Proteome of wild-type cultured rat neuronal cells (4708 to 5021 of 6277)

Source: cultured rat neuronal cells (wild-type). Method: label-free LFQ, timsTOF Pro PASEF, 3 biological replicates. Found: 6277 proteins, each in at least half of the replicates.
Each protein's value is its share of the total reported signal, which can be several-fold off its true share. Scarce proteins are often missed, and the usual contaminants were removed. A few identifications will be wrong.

Cwc27 [Q5XIB2]: 16 ppm; Rspry1 [A1L1K9]: 16 ppm; Vwa8 [A0A0G2K3W1]: 16 ppm; Ext2 [E9PTT2]: 16 ppm; Prp4k [Q5RKH1]: 16 ppm; Slc30a4 [O55174]: 16 ppm; Sdk2 [A0A0G2K999]: 16 ppm; Ace [P47820]: 16 ppm; B4galnt1 [Q10468]: 16 ppm; Mtmr3 [Q5PQT2]: 16 ppm; Celsr3 [O88278]: 16 ppm; Yeats4 [B2RYE9]: 16 ppm; Grb7 [Q9QZC5]: 16 ppm; Tbc1d10b [D3ZSY8]: 16 ppm; Timm22 [Q9JKW1]: 16 ppm.
Cmc1 [D3ZTN2]: 16 ppm; Pdrg1 [Q642A0]: 16 ppm; Snrnp27 [D3ZR17]: 16 ppm; Ttc39a [B5DEK2]: 16 ppm; Tpbgl [F1LVQ8]: 16 ppm; Srbd1 [D4A9B0]: 16 ppm; Usp12/Usp46 [D0RB01]: 16 ppm; Efcab7 [D3ZZK0]: 16 ppm; Med16 [D3ZHA9]: 16 ppm; Specc1 [A0A0G2K5D7]: 16 ppm; Kif26b [D4ADC4]: 16 ppm; Bcas3 [B0BN06]: 16 ppm; Cdan1 [D4A1U4]: 16 ppm; Agtpbp1 [G3V8G1]: 16 ppm; Sfswap [D3ZTQ1]: 16 ppm.
Tmem168 [Q5PQM0]: 16 ppm; Atpsckmt [D3ZLY0]: 16 ppm; Galt [P43424]: 16 ppm; Ccpg1 [D4AE99]: 16 ppm; Ube2q2 [D4A1G2]: 16 ppm; Uhrf2 [D3ZK36]: 16 ppm; Polr2g [P62489]: 16 ppm; Cpeb3 [D4AD99]: 16 ppm; Urgcp [F1M5F4]: 16 ppm; Knop1 [M0R963]: 16 ppm; Traf6 [B5DF45]: 16 ppm; Sde2 [Q5BJN8]: 16 ppm; Rph3al [O54880]: 16 ppm; Cyhr1 [A0A0G2K183]: 16 ppm; Crebbp [Q6JHU9]: 15 ppm.
Adck1 [D3ZRJ0]: 15 ppm; Chuk [B5DF32]: 15 ppm; Rbpj [M0R7Q3]: 15 ppm; Nlgn2 [Q62888]: 15 ppm; Casp2 [P55215]: 15 ppm; Rsbn1 [D4A1U7]: 15 ppm; Wdr20 [A0A0G2K2B7]: 15 ppm; Rfx2 [B2GV50]: 15 ppm; Rap1gap [F1LV89]: 15 ppm; Gtpbp6 [D3ZLF0]: 15 ppm; Gpalpp1 [Q4V893]: 15 ppm; Bbs1 [D4A4U2]: 15 ppm; Yes1 [F1LM93]: 15 ppm; Nol6 [A0A096MKG2]: 15 ppm; Ubqln4 [D4A3P1]: 15 ppm.
Nanp [Q5M969]: 15 ppm; Dclk2 [Q5MPA9]: 15 ppm; Mmtag2 [Q5M9I6]: 15 ppm; Fbxw8 [P0DL28]: 15 ppm; Tprkb [Q5PQR8]: 15 ppm; Riok3 [D3ZND9]: 15 ppm; Spats2 [F1LX68]: 15 ppm; Cdc27 [Q4V8A2]: 15 ppm; Alk [F1LRZ0]: 15 ppm; Shprh [A0A0G2K1Q2]: 15 ppm; Fastkd2 [Q5M7V7]: 15 ppm; Fn3k [D3ZZU8]: 15 ppm; Zfp608 [D3ZNA1]: 15 ppm; Klhl11 [D3ZPJ1]: 15 ppm; Dimt1 [B0BN90]: 15 ppm.
Celf6 [D4ABS9]: 15 ppm; Ift74 [Q5XIR2]: 15 ppm; Prkrip1 [B0BMS9]: 15 ppm; Numbl [A1L1I3]: 15 ppm; Spg11 [A0A0G2JZP7]: 15 ppm; Nbn [Q9JIL9]: 15 ppm; Nck2 [D4A3M8]: 15 ppm; Mak16 [Q5EB56]: 15 ppm; Ints5 [D3ZTW1]: 15 ppm; Lrrc1 [G3V6R4]: 15 ppm; Fbxo38 [D3ZIK8]: 15 ppm; Lars2 [A0A0G2K9E5]: 15 ppm; Tmem70 [D3Z946]: 15 ppm; Dnajb9 [P97554]: 15 ppm; Ugdh [O70199]: 15 ppm.
Pcsk1n [Q9QXU9]: 15 ppm; Irf3 [Q5XIB0]: 15 ppm; Trafd1 [Q99MM4]: 15 ppm; Krr1 [A1A5R3]: 15 ppm; Ralgps2 [A0A0G2JTI5]: 15 ppm; Sntb2 [D3ZMX6]: 15 ppm; Rbm19 [D3ZHU8]: 15 ppm; Med1 [D3ZRN2]: 15 ppm; Tsc1 [Q9Z136]: 15 ppm; H1-1 [D4A3K5]: 15 ppm; Setd1a [A0A0G2K6T6]: 15 ppm; Samd4b [D4A769]: 15 ppm; Gmpr [Q9Z244]: 15 ppm; Heca [F1M590]: 15 ppm; Tspan13 [Q5FVL6]: 15 ppm.
Ero1b [A0A0G2KAP1]: 15 ppm; C10h5orf15 [D3ZQ77]: 15 ppm; Ciao3 [Q5BK18]: 15 ppm; Cdk12 [Q3MJK5]: 15 ppm; Bicd1 [D4ADZ2]: 15 ppm; Mcur1 [D3ZEJ2]: 15 ppm; Gchfr [P70552]: 15 ppm; Arhgap28 [F1M332]: 15 ppm; Tlcd3a [D3ZKW7]: 15 ppm; Ubr3 [D4A7F0]: 15 ppm; Derpc [B2RYL1]: 15 ppm; Micu1 [Q6P6Q9]: 15 ppm; Foxred2 [D4A1A1]: 15 ppm; Sacs [D4A1D3]: 15 ppm; Ctif [A0A0G2JZZ3]: 15 ppm.
Lrrc75a [F1LUK1]: 15 ppm; Slc9a1 [P26431]: 15 ppm; Grk6 [P97711]: 15 ppm; Mgat5 [Q08834]: 15 ppm; Nrcam [P97686]: 15 ppm; Snx16 [P57769]: 15 ppm; Pop4 [Q5M882]: 15 ppm; Gpr89b [F1LTD0]: 15 ppm; Mdn1 [A0A096MJ27]: 15 ppm; Elovl2 [D4A612]: 15 ppm; Lrp1 [G3V928]: 15 ppm; Egln1 [P59722]: 15 ppm; Tmem186 [Q4KLZ1]: 15 ppm; Tmem151b [D3ZNW8]: 15 ppm; Arrdc1 [B0BNL6]: 15 ppm.
Pola1 [O89042]: 15 ppm; Upf3b [D3ZBE8]: 15 ppm; Rsph1 [Q5XFW9]: 15 ppm; Bltp1 [A0A096MJT6]: 15 ppm; Tgfbi [D4A8G5]: 15 ppm; Ncoa5 [D3ZEI6]: 15 ppm; Rabl3 [D4A1C1]: 15 ppm; Wdsub1 [Q5FVN8]: 15 ppm; Swap70 [D3ZRE7]: 15 ppm; Tbck [D3ZA89]: 15 ppm; Xpnpep3 [B5DEQ3]: 15 ppm; Tubgcp6 [D4A709]: 15 ppm; Pogz [D3ZV33]: 15 ppm; Pik3c2a [D3ZTF6]: 15 ppm; Elovl4 [D4ACH5]: 15 ppm.
Macroh2a1 [Q02874]: 15 ppm; Bbs7 [Q66H90]: 15 ppm; C2cd2l [Q5U2P5]: 15 ppm; Tlcd1 [Q5U2T1]: 15 ppm; Ppp1r9b [O35274]: 15 ppm; Crtc3 [F1LVL6]: 14 ppm; Cisd3 [A0A0G2JW34]: 14 ppm; Setd6 [D3ZSK5]: 14 ppm; Trip4 [B5DEP5]: 14 ppm; Fam118a [A0A0G2K3T5]: 14 ppm; Camkk2 [O88831]: 14 ppm; Orc2 [Q75PQ8]: 14 ppm; A0A0G2QC09: 14 ppm; Katnal1 [Q5XIK7]: 14 ppm; Wasf2 [Q5FWU0]: 14 ppm.
Pwwp3b [B5DEG0]: 14 ppm; Scaf4 [Q63627]: 14 ppm; Stard3 [Q5U2T5]: 14 ppm; Cnnm1 [D4A1C0]: 14 ppm; Fbxl20 [Q9QZH7]: 14 ppm; Kri1 [A0A0G2JXS2]: 14 ppm; Atp6v1f [P50408]: 14 ppm; Rasa2 [Q63713]: 14 ppm; Safb [O88453]: 14 ppm; Gsdmd [A0A096MJ11]: 14 ppm; Trappc14 [A0A0G2KAX2]: 14 ppm; Btbd1 [Q5RKI2]: 14 ppm; Tmsb4x [P62329]: 14 ppm; Tars3 [Q5XI17]: 14 ppm; Mroh1 [A0A0G2JV05]: 14 ppm.
Nol10 [Q66H99]: 14 ppm; Tspan4 [Q5BK80]: 14 ppm, detected in 2 of 3; Etnk1 [D3ZXB8]: 14 ppm; Znf384 [Q9EQJ4]: 14 ppm; Sema4d [D3ZYR4]: 14 ppm; Arhgef18 [F1LT94]: 14 ppm; Eed [B5DF02]: 14 ppm; Myo1d [Q63357]: 14 ppm; Gtf3c2 [Q5PQP7]: 14 ppm; Ift70b/Ift70a2 [B2RYD6]: 14 ppm; Mvb12b [D4A732]: 14 ppm; Pstpip2 [D3ZA66]: 14 ppm; Nyap2 [F1M3A4]: 14 ppm; Slc30a1 [Q62720]: 14 ppm; Dnajc12 [Q925T0]: 14 ppm.
Irak1 [B2RYH5]: 14 ppm; Capn7 [Q499T5]: 14 ppm; Nkiras2 [D3ZCK2]: 14 ppm; Exog [D3ZTW9]: 14 ppm; Txlng [A0A0G2QC39]: 14 ppm; Npr1 [P18910]: 14 ppm; Toe1 [A0A0G2JZE8]: 14 ppm; Fut8 [Q6EV76]: 14 ppm; L3hypdh [D3ZV91]: 14 ppm; Pla2g6 [P97570]: 14 ppm; Sowahc [M0R7U6]: 14 ppm; Rusf1 [Q499P8]: 14 ppm; Doc2b [P70610]: 14 ppm; Ndufaf7 [Q5XI79]: 14 ppm; Ppox [D3ZVN7]: 14 ppm.
Yipf3 [Q6TUD4]: 14 ppm; LOC100909715 [D4A3X1]: 14 ppm; Creld2 [Q4G063]: 14 ppm; Cmss1 [Q5FVR6]: 14 ppm; Kcmf1 [B2RZ97]: 14 ppm; Ubr7 [Q642A8]: 14 ppm; Mios [D3Z9C0]: 14 ppm; Focad [F1LU27]: 14 ppm; Stbd1 [Q5FVN1]: 14 ppm; Gtf2h1 [D3ZYG3]: 14 ppm; Aatf [Q9QYW0]: 14 ppm; Rapgef2 [F1M386]: 14 ppm; Slc6a6 [P31643]: 14 ppm; Mef2d [O89038]: 14 ppm; Itpk1 [D3ZQM7]: 14 ppm.
Necap2 [Q6P756]: 14 ppm; Chd1l [D4ACG6]: 14 ppm; Asap1 [Q1AAU6]: 14 ppm; Bap1 [D3ZHS6]: 14 ppm; Washc3 [D3ZKX1]: 14 ppm; Arhgap10 [D4AB50]: 14 ppm; Ddx41 [B2RYL8]: 14 ppm; Mideas [D4ACA6]: 14 ppm; Tnip1 [D3ZHV1]: 14 ppm; Bspry [Q6P6S3]: 14 ppm; Bag4 [Q5XIR5]: 14 ppm; Fam20b [D3ZUZ4]: 14 ppm; Ncor2 [A0A0G2JU91]: 14 ppm; A0A0G2K7S2: 14 ppm; Rcn3 [I6L9G5]: 14 ppm.
Dusp12 [Q9JIM4]: 14 ppm; Sdad1 [Q5XIQ5]: 14 ppm; Smcr8 [D3ZJR6]: 14 ppm; Dixdc1 [Q2VUH7]: 14 ppm; Gde1 [Q9JL55]: 14 ppm; Exosc8 [A0A0G2K5A0]: 14 ppm; Trim36 [F1LY63]: 14 ppm; Abat [P50554]: 14 ppm; Naf1 [Q52KK4]: 14 ppm; N4bp2l1 [B5DEG3]: 14 ppm; Tdrd3 [Q66HC1]: 14 ppm; Rcor3 [B5DFE7]: 14 ppm; Pex10 [D3ZC81]: 14 ppm; Elp5 [Q6IUP3]: 14 ppm; Pja1 [Q66HF7]: 14 ppm.
Arhgap12 [A0A0G2K1Z2]: 14 ppm; Tsc22d1 [P62501]: 14 ppm; Hyi [F1LZJ4]: 14 ppm; Slc25a26 [D4A6Y6]: 14 ppm; Nfkbib [Q9JIA3]: 14 ppm; Atrip [D4A4M3]: 14 ppm; Wipf2 [D3ZUD3]: 13 ppm; Zrsr2-ps1 [Q5RK33]: 13 ppm; Plekha2 [F1LXA9]: 13 ppm; Ndc80 [F7F189]: 13 ppm; Map3k4 [D3ZGU6]: 13 ppm; Pign [E9PTA5]: 13 ppm; Mettl9 [D3ZZ04]: 13 ppm; Ebna1bp2 [Q5M920]: 13 ppm; Rasal2 [A0A0G2JTA7]: 13 ppm.
Numb [Q2LC84]: 13 ppm; Acad8 [M0RDK9]: 13 ppm; Gnptab [D3ZKE0]: 13 ppm; Rrp9 [B0BND5]: 13 ppm; Tmf1 [A0A0G2JZ48]: 13 ppm; Bmpr2 [F1LQC5]: 13 ppm; Dip2a [F1LZ43]: 13 ppm; Gar1 [Q6AYA1]: 13 ppm, detected in 2 of 3; Hypk [F1M8A5]: 13 ppm; Zfyve16 [D4ADF6]: 13 ppm; Ccdc134 [Q5M862]: 13 ppm; Meis1 [B1WC31]: 13 ppm; Tra2a [B1WC25]: 13 ppm; Wdtc1 [D4A7Z0]: 13 ppm; Nmd3 [B1WC44]: 13 ppm.
Slc6a9 [P28572]: 13 ppm; Map7d1 [D4A644]: 13 ppm; Ralbp1 [Q62796]: 13 ppm; Capg [Q6AYC4]: 13 ppm; Fads6 [D3ZEE9]: 13 ppm; Phf8 [D4AD31]: 13 ppm; Neo1 [P97603]: 13 ppm; Clstn1 [Q6Q0N0]: 13 ppm; Arhgef17 [A0A0G2JXT9]: 13 ppm; Mapk7 [P0C865]: 13 ppm; Mdc1 [Q5U2M8]: 13 ppm; Ccdc90b [Q4V897]: 13 ppm; Abl2 [F1M0N1]: 13 ppm; Shroom2 [Q7TP36]: 13 ppm; Tmem242 [D4A7K0]: 13 ppm.
Wdr70 [Q5EB92]: 13 ppm; Tbc1d5 [F1M9Q1]: 13 ppm; Afg3l1 [D3ZZ20]: 13 ppm; Topbp1 [D3ZRG0]: 13 ppm; Gtf2h4 [Q6MG20]: 13 ppm; Ttpal [D3ZGM8]: 13 ppm; Trim26 [P62603]: 13 ppm; Mettl5 [B0BNB3]: 13 ppm; Ocln [Q6P6T5]: 13 ppm; Mif4gd [Q6AXU7]: 13 ppm; Myd88 [Q6Y1S1]: 13 ppm; Tmem63a [A0A0G2JVY4]: 13 ppm; Slc25a36 [D4ACN9]: 13 ppm; Znf148 [Q62806]: 13 ppm.